**Coatomer subunit gamma-2 (Copg2) in Mus musculus (entries 1 to 166 of 333)**

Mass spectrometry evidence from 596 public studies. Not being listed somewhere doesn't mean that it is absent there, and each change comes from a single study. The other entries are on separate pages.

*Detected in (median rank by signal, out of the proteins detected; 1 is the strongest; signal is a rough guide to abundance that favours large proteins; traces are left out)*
- B16-F10 cells: rank 550 of 7400 (1 study)
- embryo head: rank 560 of 7400 (1 study)
- distal colon: rank 670 of 6000 (1 study)
- paw skin: rank 730 of 6900 (2 studies, 300 to 1200)
- MIN6 cells: rank 800 of 8300 (1 study)
- proximal colon: rank 680 of 5900 (1 study)
- cortical neurons (Mus musculus with West Nile virus): rank 620 of 4800 (1 study)
- round spermatids: rank 740 of 6100 (2 studies, 650 to 830)
- late 2-cell embryo: rank 690 of 5200 (2 studies, 680 to 700)
- activated B cells: rank 870 of 7800 (2 studies, 730 to 1000)
- lacrimal gland: rank 380 of 1500 (1 study)
- mini-oocytes: rank 800 of 6000 (1 study)
- MII oocytes: rank 760 of 5200 (3 studies, 750 to 870)
- B16 cells: rank 790 of 5600 (1 study)
- late 1-cell embryo: rank 770 of 5200 (2 studies, 690 to 850)
- ileum: rank 850 of 6100 (1 study)
- spermatocytes: rank 940 of 7000 (1 study)
- bone marrow neutrophils: rank 710 of 4000 (3 studies, 410 to 1400)
- thoracic aorta: rank 1100 of 7900 (1 study)
- forebrain: rank 1100 of 7600 (1 study)
- cancer-associated fibroblasts: rank 940 of 5500 (1 study)
- mIMCD-3 cells: rank 910 of 5100 (2 studies, 470 to 1300)
- testis: rank 930 of 5200 (9 studies, middle half 730 to 1100)
- MH22a cells: rank 1000 of 6300 (1 study)
- oocytes: rank 780 of 3600 (5 studies, 660 to 1300)
- B cells: rank 1100 of 6800 (2 studies, 820 to 1400)
- spleen B cells: rank 1000 of 5900 (2 studies, 880 to 1200)
- forebrain excitatory neurons: rank 920 of 4700 (1 study)
- lineage-negative bone marrow cells: rank 870 of 4000 (1 study)
- AML cells: rank 1000 of 5600 (1 study)
- full-grown oocytes: rank 790 of 3200 (2 studies, 650 to 920)
- iKras PDAC cells: rank 1000 of 5100 (1 study)
- germinal vesicle oocytes: rank 870 of 3800 (2 studies, 810 to 930)
- colon (Mus musculus with Citrobacter rodentium): rank 980 of 4700 (1 study)
- lens fiber cells: rank 690 of 2300 (1 study)
- somites: rank 1200 of 7500 (1 study)
- preosteoclasts: rank 1100 of 5600 (1 study)
- 8-cell embryo: rank 640 of 1900 (4 studies, 590 to 730)
- activated CD4+ T cells: rank 1000 of 4600 (2 studies)
- lung neutrophils: rank 930 of 4000 (2 studies, 660 to 1200)
- neocortex: rank 1100 of 5100 (1 study)
- anterior presomitic mesoderm: rank 1300 of 7500 (1 study)
- alveolar type 2 cells: rank 910 of 3700 (1 study)
- naive CD4+ T cells: rank 920 of 3800 (3 studies, 880 to 2100)
- colon epithelium (Mus musculus with Citrobacter rodentium): rank 1200 of 6300 (1 study)
- posterior presomitic mesoderm: rank 1300 of 7400 (1 study)
- spinal cord macrophages: rank 1400 of 8400 (1 study)
- dorsal root ganglion: rank 1400 of 7900 (3 studies, 1300 to 1800)
- 1-cell embryo: rank 690 of 2000 (2 studies, 590 to 780)
- 4-cell embryo: rank 640 of 1700 (4 studies, 630 to 680)
- MutuDC cells: rank 1200 of 6400 (1 study)
- leukemia stem cells: rank 1200 of 6100 (2 studies, 540 to 1900)
- 2-cell embryo: rank 670 of 1800 (2 studies, 580 to 760)
- embryonic cerebral cortex: rank 1200 of 6200 (2 studies, 1200 to 1300)
- marginal zone B cells: rank 1100 of 4900 (1 study)
- splenic marginal zone B cells: rank 1100 of 4900 (1 study)
- cornea: rank 540 of 1100 (1 study)
- synovial fluid cells: rank 910 of 3100 (1 study)
- IMG microglial cells: rank 1400 of 7700 (2 studies, 1300 to 1500)
- morula: rank 800 of 2400 (4 studies, 710 to 1200)
- blood progenitor cells: rank 1500 of 8300 (1 study)
- induced regulatory T cells: rank 1000 of 3800 (1 study)
- cortical thymic epithelial cells: rank 900 of 2900 (1 study)
- LM3 cells: rank 1300 of 5800 (1 study)
- back skin: rank 1000 of 3600 (1 study)
- inhibitory forebrain neurons: rank 1000 of 3800 (1 study)
- glomeruli: rank 1700 of 9700 (1 study)
- embryo: rank 1200 of 5400 (2 studies, 1000 to 1500)
- peritoneal mast cells: rank 1200 of 4700 (1 study)
- granulosa cells: rank 980 of 3200 (1 study)
- KPK cells: rank 1100 of 3700 (1 study)
- thymus: rank 1500 of 7800 (3 studies, 1400 to 1900)
- podocytes: rank 1300 of 5500 (2 studies, 1200 to 1400)
- cytotoxic T cells: rank 1400 of 6600 (5 studies, 920 to 2600)
- muscle stem cells: rank 1400 of 5900 (2 studies, 1000 to 1700)
- lens: rank 1000 of 3100 (2 studies, 970 to 1100)
- pancreatic islets: rank 1400 of 5900 (5 studies, 1200 to 1900)
- thalamus: rank 1700 of 8800 (1 study)
- neural progenitor cells: rank 1300 of 4600 (2 studies, 1200 to 1300)
- LLC cells: rank 1400 of 5500 (1 study)
- lung fibroblasts: rank 1600 of 7100 (1 study)
- primary myoblasts: rank 1500 of 6000 (1 study)
- bone marrow monocytes: rank 1200 of 4100 (1 study)
- ovary: rank 1600 of 6900 (2 studies, 520 to 2600)
- spermatogonia: rank 1500 of 5900 (2 studies, 1000 to 1900)
- Ba/F3 cells: rank 1300 of 4900 (3 studies, 1200 to 1900)
- kidney medullary cells: rank 1200 of 4200 (1 study)
- nucleus accumbens: rank 1400 of 5400 (1 study)
- bone marrow-derived macrophages: rank 1400 of 5600 (10 studies, middle half 1300 to 2000)
- naive CD8+ T cells: rank 1300 of 4700 (2 studies, 960 to 1700)
- alveolar macrophages: rank 1200 of 4000 (1 study)
- midbrain: rank 1400 of 5100 (1 study)
- blood myeloid cells: rank 1500 of 6000 (1 study)
- brain endothelial cells: rank 1400 of 4900 (4 studies, 690 to 2000)
- peritoneal exudate cells: rank 1400 of 4700 (1 study)
- retinal progenitor cells: rank 1400 of 4700 (1 study)
- cortical cultures (Mus musculus with Human alphaherpesvirus 1): rank 1300 of 4100 (1 study)
- pancreas: rank 1700 of 7000 (3 studies, 1500 to 1800)
- lung tumor: rank 1400 of 5000 (2 studies, 1400 to 1500)
- tenocytes: rank 1600 of 6200 (1 study)
- liver endothelial cells: rank 1300 of 4100 (1 study)
- cardiac outflow tract: rank 1600 of 6200 (1 study)
- retina: rank 1400 of 4500 (10 studies, middle half 990 to 1600)
- metaphase II oocytes: rank 840 of 1600 (1 study)
- forepaw: rank 1200 of 3500 (1 study)
- head: rank 1600 of 5800 (1 study)
- NCU10K cells: rank 1300 of 3600 (1 study)
- liver sinusoidal endothelial cells: rank 1700 of 6500 (1 study)
- neural retina: rank 1700 of 6200 (2 studies, 1200 to 2100)
- RAW264.7 cells: rank 1500 of 5300 (3 studies, 1200 to 2100)
- natural killer cells: rank 1400 of 4600 (2 studies)
- hepatoma cells: rank 2000 of 8600 (1 study)
- bone marrow inflammatory monocytes: rank 1800 of 6700 (1 study)
- T cells: rank 1700 of 6100 (3 studies, 1500 to 2000)
- cultured microglia: rank 1800 of 7000 (1 study)
- kidney glomerulus: rank 2000 of 8800 (1 study)
- cortical astrocytes: rank 1800 of 6500 (1 study)
- Hoxb8-derived macrophages: rank 1600 of 5100 (2 studies, 1300 to 1800)
- bone marrow pro/pre-B cells: rank 1400 of 4200 (1 study)
- blastocyst: rank 1500 of 4400 (3 studies, 1200 to 1500)
- oocytes and preimplantation embryos: rank 1100 of 2600 (1 study)
- spleen: rank 1800 of 6600 (11 studies, middle half 1500 to 2200)
- Paneth cells: rank 1500 of 4600 (1 study)
- gastric epithelial cells: rank 1500 of 4400 (1 study)
- Paneth cells (Mus musculus with Salmonella enterica): rank 1500 of 4600 (1 study)
- submandibular gland: rank 1400 of 3900 (1 study)
- dentate gyrus: rank 1400 of 3800 (2 studies, 610 to 2200)
- KP-1 cells: rank 1400 of 3600 (1 study)
- sublingual gland: rank 1400 of 3900 (1 study)
- spinal cord neural stem cells: rank 1700 of 5400 (1 study)
- corpus callosum: rank 1700 of 5100 (2 studies, 1100 to 2200)
- gastruloids: rank 1600 of 5000 (1 study)
- CD4+ T cells: rank 2000 of 7100 (7 studies, 1400 to 2700)
- cortex: rank 1700 of 5400 (2 studies, 1500 to 1900)
- γδT17 cells: rank 1800 of 6100 (1 study)
- cortical cultures: rank 1500 of 4200 (1 study)
- astrocytes: rank 2000 of 6800 (2 studies, 860 to 3100)
- lymph node T cells: rank 2000 of 7000 (1 study)
- brainstem: rank 1700 of 5000 (2 studies, 1300 to 2100)
- nucleus pulposus: rank 1600 of 4300 (1 study)
- ML-1 cells: rank 2000 of 7000 (1 study)
- stomach: rank 2100 of 7700 (3 studies, 1700 to 2200)
- glomerular endothelial cells: rank 1500 of 4000 (1 study)
- neuroblastoma tumor: rank 2200 of 8200 (2 studies, 1500 to 2900)
- cerebellum: rank 1800 of 5700 (8 studies, middle half 1600 to 2100)
- prefrontal cortex: rank 1800 of 5600 (4 studies, 1300 to 2100)
- sperm: rank 1600 of 4600 (2 studies, 840 to 2400)
- immortalized macrophages: rank 1700 of 4900 (1 study)
- NSC-34 cells: rank 1900 of 6300 (1 study)
- calvaria: rank 1600 of 4600 (1 study)
- NIH-3T3 cells: rank 1700 of 4900 (7 studies, 720 to 2600)
- embryonic stem cells: rank 1700 of 4900 (24 studies, middle half 1300 to 2300)
- visceral adipose tissue: rank 2300 of 8700 (1 study)
- right atrium: rank 1800 of 5500 (2 studies, 1800 to 1900)
- kidney: rank 1900 of 5800 (20 studies, middle half 1600 to 2400)
- C2C12 cells: rank 1900 of 6100 (2 studies, 1700 to 2200)
- large intestine: rank 2100 of 7300 (1 study)
- bone marrow: rank 1700 of 4400 (4 studies, 1500 to 2400)
- liver: rank 1800 of 5000 (72 studies, middle half 1600 to 2100)
- cortical neurons: rank 1800 of 5500 (7 studies, 650 to 2600)
- blood basophils: rank 1500 of 3700 (1 study)
- cardiomyocytes: rank 1900 of 5800 (2 studies, 1600 to 2100)
- colon epithelial cells: rank 1700 of 4700 (5 studies, 1300 to 2000)
- Neuro-2a cells: rank 2100 of 6900 (3 studies, 1400 to 2900)
- intestinal organoids: rank 1700 of 4600 (3 studies, 1600 to 2100)
- lung adenocarcinoma cells: rank 1900 of 5500 (1 study)